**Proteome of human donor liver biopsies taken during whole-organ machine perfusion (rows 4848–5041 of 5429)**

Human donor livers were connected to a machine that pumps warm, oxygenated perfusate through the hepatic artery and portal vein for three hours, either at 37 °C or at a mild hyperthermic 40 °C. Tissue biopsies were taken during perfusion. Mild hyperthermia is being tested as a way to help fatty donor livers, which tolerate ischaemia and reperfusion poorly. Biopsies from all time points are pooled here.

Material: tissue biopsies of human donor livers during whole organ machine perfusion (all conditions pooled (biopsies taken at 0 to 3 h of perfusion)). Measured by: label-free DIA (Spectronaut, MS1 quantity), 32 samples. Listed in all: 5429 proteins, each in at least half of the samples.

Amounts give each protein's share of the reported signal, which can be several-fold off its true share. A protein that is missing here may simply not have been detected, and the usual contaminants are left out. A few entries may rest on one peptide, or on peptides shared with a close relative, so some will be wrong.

rank	gene	accession	description	abundance (ppm)	seen_in
4848	CYP2S1	Q96SQ9	Cytochrome P450 2S1	2.8	32/32
4849	MTA3	Q9BTC8	Metastasis-associated protein MTA3	2.8	27/32
4850	PEAK1	Q9H792	Inactive tyrosine-protein kinase PEAK1	2.8	21/32
4851	ABCG5	Q9H222	ATP-binding cassette sub-family G member 5	2.8	30/32
4852	RAVER1	Q8IY67	Ribonucleoprotein PTB-binding 1	2.8	29/32
4853	RCAN2	Q14206	Calcipressin-2	2.8	29/32
4854	SORL1	Q92673	Sortilin-related receptor	2.8	31/32
4855	HMGN2	P05204	Non-histone chromosomal protein HMG-17	2.8	29/32
4856	ATRNL1	Q5VV63	Attractin-like protein 1	2.8	26/32
4857	ZFP42	Q96MM3	Zinc finger protein 42 homolog	2.8	28/32
4858	EPPK1	P58107	Epiplakin	2.8	32/32
4859	HTRA1	Q92743	Serine protease HTRA1	2.8	30/32
4860	PPP1R12A	O14974	Protein phosphatase 1 regulatory subunit 12A	2.7	31/32
4861	CLN3	Q13286	Battenin	2.7	27/32
4862	RECK	O95980	Reversion-inducing cysteine-rich protein with Kazal motifs	2.7	30/32
4863	SLC37A2	Q8TED4	Glucose-6-phosphate exchanger SLC37A2	2.7	22/32
4864	TTC13	Q8NBP0	Tetratricopeptide repeat protein 13	2.7	17/32
4865	SULT2B1	O00204	Sulfotransferase 2B1	2.7	25/32
4866	EPDR1	Q9UM22	Mammalian ependymin-related protein 1	2.7	28/32
4867	EZH1	Q92800	Histone-lysine N-methyltransferase EZH1	2.7	23/32
4868	RBM42	Q9BTD8	RNA-binding protein 42	2.7	20/32
4869	OR3A1	P47881	Olfactory receptor 3A1	2.7	18/32
4870	GPR108	Q9NPR9	Protein GPR108	2.7	31/32
4871	MORF4L2	Q15014	Mortality factor 4-like protein 2	2.7	29/32
4872	CNOT6L/CNOT6	Q96LI5	CCR4-NOT transcription complex subunit 6-like	2.7	23/32
4873	CDC23	Q9UJX2	Cell division cycle protein 23 homolog	2.7	31/32
4874	NASP	P49321	Nuclear autoantigenic sperm protein	2.6	32/32
4875	ANKRD17	O75179	Ankyrin repeat domain-containing protein 17	2.6	28/32
4876	YTHDC2	Q9H6S0	3'-5' RNA helicase YTHDC2	2.6	32/32
4877	TMEM45B	Q96B21	Transmembrane protein 45B	2.6	25/32
4878	MACO1	Q8N5G2	Macoilin	2.6	21/32
4879	GNL3	Q9BVP2	Guanine nucleotide-binding protein-like 3	2.6	32/32
4880	ATG13	O75143	Autophagy-related protein 13	2.6	32/32
4881	CFHR4	Q92496	Complement factor H-related protein 4	2.6	20/32
4882	UBXN8	O00124	UBX domain-containing protein 8	2.6	28/32
4883	COMMD9	Q9P000	COMM domain-containing protein 9	2.6	30/32
4884	SMIM7	Q9BQ49	Small integral membrane protein 7	2.6	31/32
4885	HERC1	Q15751	Probable E3 ubiquitin-protein ligase HERC1	2.6	30/32
4886	STK10	O94804	Serine/threonine-protein kinase 10	2.6	24/32
4887	PIK3CB	P42338	Phosphatidylinositol 4,5-bisphosphate 3-kinase catalytic subunit beta isoform	2.6	32/32
4888	PAQR9	Q6ZVX9	Membrane progestin receptor epsilon	2.6	27/32
4889	IREB2	P48200	Iron-responsive element-binding protein 2	2.6	31/32
4890	CCT6B	Q92526	T-complex protein 1 subunit zeta-2	2.6	32/32
4891	KAT7	O95251	Histone acetyltransferase KAT7	2.6	30/32
4892	DIPK1A	Q5T7M9	Divergent protein kinase domain 1A	2.6	31/32
4893	TLN2	Q9Y4G6	Talin-2	2.6	32/32
4894	SLC4A4	Q9Y6R1	Electrogenic sodium bicarbonate cotransporter 1	2.6	31/32
4895	PANK1	Q8TE04	Pantothenate kinase 1	2.6	31/32
4896	NFXL1	Q6ZNB6	NF-X1-type zinc finger protein NFXL1	2.5	32/32
4897	PLAUR	Q03405	Urokinase plasminogen activator surface receptor	2.5	24/32
4898	RPP38	P78345	Ribonuclease P protein subunit p38	2.5	31/32
4899	EDEM1	Q92611	ER degradation-enhancing alpha-mannosidase-like protein 1	2.5	25/32
4900	DHRS11	Q6UWP2	Dehydrogenase/reductase SDR family member 11	2.5	23/32
4901	ATG2A	Q2TAZ0	Autophagy-related protein 2 homolog A	2.5	30/32
4902	PIGX	Q8TBF5	GPI alpha-1,4-mannosyltransferase I, stabilizing subunit	2.5	24/32
4903	PPP1R13L	Q8WUF5	RelA-associated inhibitor	2.5	30/32
4904	GLTP	Q9NZD2	Glycolipid transfer protein	2.5	32/32
4905	ZNF625	Q96I27	Zinc finger protein 625	2.5	19/32
4906	DDX19B	Q9UMR2	ATP-dependent RNA helicase DDX19B	2.5	31/32
4907	YLPM1	P49750	YLP motif-containing protein 1	2.5	24/32
4908	BAG3	O95817	BAG family molecular chaperone regulator 3	2.5	29/32
4909	NAIP	Q13075	Baculoviral IAP repeat-containing protein 1	2.5	32/32
4910	YJU2	Q9BW85	Splicing factor YJU2	2.5	30/32
4911	IFT46	Q9NQC8	Intraflagellar transport protein 46 homolog	2.5	18/32
4912	SLC7A8	Q9UHI5	Large neutral amino acids transporter small subunit 2	2.5	31/32
4913	MARCKS	P29966	Myristoylated alanine-rich C-kinase substrate	2.5	32/32
4914	RBM17	Q96I25	Splicing factor 45	2.5	21/32
4915	TEX2	Q8IWB9	Testis-expressed protein 2	2.4	25/32
4916	INTS1	Q8N201	Integrator complex subunit 1	2.4	32/32
4917	IMP3	Q9NV31	U3 small nucleolar ribonucleoprotein protein IMP3	2.4	27/32
4918	FADD	Q13158	FAS-associated death domain protein	2.4	31/32
4919	PRPF3	O43395	U4/U6 small nuclear ribonucleoprotein Prp3	2.4	32/32
4920	DUS3L	Q96G46	tRNA-dihydrouridine(47) synthase [NAD(P)(+)]-like	2.4	29/32
4921	PLEKHM2	Q8IWE5	Pleckstrin homology domain-containing family M member 2	2.4	25/32
4922	RBPMS	Q93062	RNA-binding protein with multiple splicing	2.4	30/32
4923	UAP1L1	Q3KQV9	UDP-N-acetylhexosamine pyrophosphorylase-like protein 1	2.4	32/32
4924	PPME1	Q9Y570	Protein phosphatase methylesterase 1	2.4	26/32
4925	SEMA4G	Q9NTN9	Semaphorin-4G	2.4	29/32
4926	MMRN1	Q13201	Multimerin-1	2.4	32/32
4927	MFAP1	P55081	Microfibrillar-associated protein 1	2.4	28/32
4928	KRR1	Q13601	KRR1 small subunit processome component homolog	2.4	31/32
4929	PRAMEF4/PRAMEF11/PRAMEF15/…	O60810	PRAME family member 4	2.4	29/32
4930	NR2C2AP	Q86WQ0	Nuclear receptor 2C2-associated protein	2.4	31/32
4931	DHPS	P49366	Deoxyhypusine synthase	2.4	28/32
4932	ARHGAP18	Q8N392	Rho GTPase-activating protein 18	2.4	29/32
4933	TMEM175	Q9BSA9	Endosomal/lysosomal proton channel TMEM175	2.4	32/32
4934	DHX16	O60231	Pre-mRNA-splicing factor ATP-dependent RNA helicase DHX16	2.4	32/32
4935	NELFB	Q8WX92	Negative elongation factor B	2.4	31/32
4936	EXOC6	Q8TAG9	Exocyst complex component 6	2.4	32/32
4937	ARHGAP5	Q13017	Rho GTPase-activating protein 5	2.4	30/32
4938	NUDT8	Q8WV74	Mitochondrial coenzyme A diphosphatase NUDT8	2.3	20/32
4939	KCNA4	P22459	Potassium voltage-gated channel subfamily A member 4	2.3	17/32
4940	RNF130	Q86XS8	E3 ubiquitin-protein ligase RNF130	2.3	28/32
4941	RABL2A/RABL2B	Q9UBK7	Rab-like protein 2A	2.3	31/32
4942	TTC27	Q6P3X3	Tetratricopeptide repeat protein 27	2.3	24/32
4943	MLKL	Q8NB16	Mixed lineage kinase domain-like protein	2.3	23/32
4944	ZNF598	Q86UK7	E3 ubiquitin-protein ligase ZNF598	2.3	23/32
4945	CADPS2/CADPS	Q86UW7	Calcium-dependent secretion activator 2	2.3	29/32
4946	NIBAN1	Q9BZQ8	Protein Niban 1	2.3	29/32
4947	RPP40	O75818	Ribonuclease P protein subunit p40	2.3	30/32
4948	GMPR	P36959	GMP reductase 1	2.3	32/32
4949	TPT1L	Q56UQ5	TPT1-like protein	2.3	18/32
4950	TH	P07101	Tyrosine 3-monooxygenase	2.3	29/32
4951	TMEM86B	Q8N661	Lysoplasmalogenase TMEM86B	2.3	30/32
4952	NAA25	Q14CX7	N-alpha-acetyltransferase 25, NatB auxiliary subunit	2.3	32/32
4953	TDRD12	Q587J7	Putative ATP-dependent RNA helicase TDRD12	2.3	30/32
4954	CWC15	Q9P013	Spliceosome-associated protein CWC15 homolog	2.3	26/32
4955	RND3	P61587	Rho-related GTP-binding protein RhoE	2.3	20/32
4956	ASPSCR1	Q9BZE9	Tether containing UBX domain for GLUT4	2.3	32/32
4957	BABAM1	Q9NWV8	BRISC and BRCA1-A complex member 1	2.3	31/32
4958	HUS1B	Q8NHY5	Checkpoint protein HUS1B	2.3	16/32
4959	PIK3C3	Q8NEB9	Phosphatidylinositol 3-kinase catalytic subunit type 3	2.3	32/32
4960	ATP2A3	Q93084	Sarcoplasmic/endoplasmic reticulum calcium ATPase 3	2.3	32/32
4961	SCGN	O76038	Secretagogin	2.3	21/32
4962	TRAPPC2L	Q9UL33	Trafficking protein particle complex subunit 2-like protein	2.3	31/32
4963	TRMT112	Q9UI30	Multifunctional methyltransferase subunit TRM112-like protein	2.3	24/32
4964	STX2	P32856	Syntaxin-2	2.2	26/32
4965	TMEM47	Q9BQJ4	Transmembrane protein 47	2.2	29/32
4966	CHCHD2	Q9Y6H1	Coiled-coil-helix-coiled-coil-helix domain-containing protein 2	2.2	30/32
4967	GSTA3	Q16772	Glutathione S-transferase A3	2.2	30/32
4968	TCOF1	Q13428	Treacle protein	2.2	31/32
4969	TIMP3	P35625	Metalloproteinase inhibitor 3	2.2	32/32
4970	RRP9	O43818	U3 small nucleolar RNA-interacting protein 2	2.2	25/32
4971	TELO2	Q9Y4R8	Telomere length regulation protein TEL2 homolog	2.2	27/32
4972	ALOX5	P09917	Polyunsaturated fatty acid 5-lipoxygenase	2.2	25/32
4973	LSM7	Q9UK45	U6 snRNA-associated Sm-like protein LSm7	2.2	20/32
4974	TMEM184C	Q9NVA4	Transmembrane protein 184C	2.2	18/32
4975	IRF6	O14896	Interferon regulatory factor 6	2.2	28/32
4976	CLEC1B	Q9P126	C-type lectin domain family 1 member B	2.2	27/32
4977	SRRM1	Q8IYB3	Serine/arginine repetitive matrix protein 1	2.2	32/32
4978	BOD1	Q96IK1	Biorientation of chromosomes in cell division protein 1	2.2	20/32
4979	TIE1	P35590	Tyrosine-protein kinase receptor Tie-1	2.2	29/32
4980	COPS8	Q99627	COP9 signalosome complex subunit 8	2.2	30/32
4981	FBXW11	Q9UKB1	F-box/WD repeat-containing protein 11	2.2	32/32
4982	DDX60	Q8IY21	Probable ATP-dependent RNA helicase DDX60	2.2	28/32
4983	INO80	Q9ULG1	Chromatin-remodeling ATPase INO80	2.1	16/32
4984	MINDY2	Q8NBR6	Ubiquitin carboxyl-terminal hydrolase MINDY-2	2.1	32/32
4985	MVB12B	Q9H7P6	Multivesicular body subunit 12B	2.1	32/32
4986	TCAIM	Q8N3R3	T-cell activation inhibitor, mitochondrial	2.1	31/32
4987	PTGS1	P23219	Prostaglandin G/H synthase 1	2.1	26/32
4988	H1-1	Q02539	Histone H1.1	2.1	25/32
4989	URB2	Q14146	Unhealthy ribosome biogenesis protein 2 homolog	2.1	23/32
4990	MARK2	Q7KZI7	Serine/threonine-protein kinase MARK2	2.1	32/32
4991	PIGG	Q5H8A4	GPI ethanolamine phosphate transferase 2, catalytic subunit	2.1	24/32
4992	SERPINA7	P05543	Thyroxine-binding globulin	2.1	25/32
4993	MRPS11	P82912	Small ribosomal subunit protein uS11m	2.1	30/32
4994	CCDC88C	Q9P219	Protein Daple	2.1	31/32
4995	CDC73	Q6P1J9	Parafibromin	2.1	22/32
4996	ATRX	P46100	Transcriptional regulator ATRX	2.1	26/32
4997	PRP4K	Q13523	Serine/threonine-protein kinase PRP4 homolog	2.1	32/32
4998	RIOX1	Q9H6W3	Ribosomal oxygenase 1	2.1	28/32
4999	CNPPD1	Q9BV87	Protein CNPPD1	2.1	21/32
5000	EIF4H	Q15056	Eukaryotic translation initiation factor 4H	2.1	23/32
5001	TCF25	Q9BQ70	Ribosome quality control complex subunit TCF25	2.1	31/32
5002	ATXN3	P54252	Ataxin-3	2.1	28/32
5003	GTF3C4	Q9UKN8	General transcription factor 3C polypeptide 4	2	32/32
5004	MEST	Q5EB52	Mesoderm-specific transcript homolog protein	2	32/32
5005	GTF2H4	Q92759	General transcription factor IIH subunit 4	2	29/32
5006	ENSA	O43768	Alpha-endosulfine	2	23/32
5007	WDR7	Q9Y4E6	WD repeat-containing protein 7	2	32/32
5008	GDAP1	Q8TB36	Ganglioside-induced differentiation-associated protein 1	2	18/32
5009	MTSS1	O43312	Protein MTSS 1	2	31/32
5010	LAGE3	Q14657	EKC/KEOPS complex subunit LAGE3	2	32/32
5011	TMEM9	Q9P0T7	Proton-transporting V-type ATPase complex assembly regulator TMEM9	2	32/32
5012	GNG7	O60262	Guanine nucleotide-binding protein G(I)/G(S)/G(O) subunit gamma-7	2	28/32
5013	GEMIN4	P57678	Gem-associated protein 4	2	31/32
5014	CRYBG3	Q68DQ2	Very large A-kinase anchor protein	2	16/32
5015	FURIN	P09958	Furin	2	31/32
5016	CHM	P24386	Rab proteins geranylgeranyltransferase component A 1	2	22/32
5017	SHROOM1	Q2M3G4	Protein Shroom1	2	27/32
5018	ACAP2	Q15057	Arf-GAP with coiled-coil, ANK repeat and PH domain-containing protein 2	2	30/32
5019	SLC20A2	Q08357	Sodium-dependent phosphate transporter 2	1.9	28/32
5020	NAT10	Q9H0A0	RNA cytidine acetyltransferase	1.9	27/32
5021	REPS2	Q8NFH8	RalBP1-associated Eps domain-containing protein 2	1.9	29/32
5022	MTR	Q99707	Methionine synthase	1.9	32/32
5023	NAPEPLD	Q6IQ20	N-acyl-phosphatidylethanolamine-hydrolyzing phospholipase D	1.9	16/32
5024	IGFALS	P35858	Insulin-like growth factor-binding protein complex acid labile subunit	1.9	30/32
5025	MAP4K3	Q8IVH8	Mitogen-activated protein kinase kinase kinase kinase 3	1.9	21/32
5026	SYMPK	Q92797	Symplekin	1.9	32/32
5027	ADAMTS4	O75173	A disintegrin and metalloproteinase with thrombospondin motifs 4	1.9	24/32
5028	PTPN12	Q05209	Tyrosine-protein phosphatase non-receptor type 12	1.9	32/32
5029	TRAPPC8	Q9Y2L5	Trafficking protein particle complex subunit 8	1.9	32/32
5030	ATP13A3	Q9H7F0	Polyamine-transporting ATPase 13A3	1.9	32/32
5031	MFGE8	Q08431	Lactadherin	1.9	18/32
5032	EHBP1L1	Q8N3D4	EH domain-binding protein 1-like protein 1	1.9	32/32
5033	TSR1	Q2NL82	Pre-rRNA-processing protein TSR1 homolog	1.9	25/32
5034	NMRK1	Q9NWW6	Nicotinamide riboside kinase 1	1.9	27/32
5035	BIRC3	Q13489	Baculoviral IAP repeat-containing protein 3	1.9	30/32
5036	HEATR5A	Q86XA9	HEAT repeat-containing protein 5A	1.9	32/32
5037	IKBKB	O14920	Inhibitor of nuclear factor kappa-B kinase subunit beta	1.9	19/32
5038	NCOA2	Q15596	Nuclear receptor coactivator 2	1.9	24/32
5039	FAM174A	Q8TBP5	Membrane protein FAM174A	1.9	24/32
5040	NUP58	Q9BVL2	Nucleoporin p58/p45	1.9	19/32
5041	TUBGCP4	Q9UGJ1	Gamma-tubulin complex component 4	1.9	27/32